Tubulin beta chain (LOC100382290), Zea mays

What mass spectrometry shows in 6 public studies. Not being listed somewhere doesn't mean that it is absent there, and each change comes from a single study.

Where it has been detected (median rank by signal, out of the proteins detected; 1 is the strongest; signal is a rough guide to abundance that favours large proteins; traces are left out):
- embryo | no. 380 of 1700 (1 study)
- leaf | no. 420 of 1500 (1 study)
- root | no. 820 of 1600 (2 studies, 650 to 980)
- callus | no. 890 of 1400 (1 study)

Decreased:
- callus induced from immature embryo (one month) vs immature embryo, in callus induced in culture from immature zygotic embryos of maize Tuxpeño VS-535 vs immature zygotic embryos of maize Tuxpeño VS-535: 2.5-fold (n=3)
- callus induced from mature embryo (one month) vs mature embryo, in callus induced in culture from mature zygotic embryos of maize Tuxpeño VS-535 vs mature zygotic embryos of maize Tuxpeño VS-535: 3.3-fold (n=3)
- Herbaspirillum seropedicae HRC54 inoculation vs uninoculated, in roots of maize seedlings (var. Dekalb 7815) grown in CaCl2 solution: 1.6-fold (n=3)

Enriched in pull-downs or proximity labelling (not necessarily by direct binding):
- BAM1D-TurboID pull-down vs non-transgenic pull-down, in streptavidin pull-downs from shoot apices of maize plants treated with biotin vs streptavidin pull-downs from shoot apices of maize non-transgenic plants treated with biotin: quantified only in BAM1D-Turbo (n=3)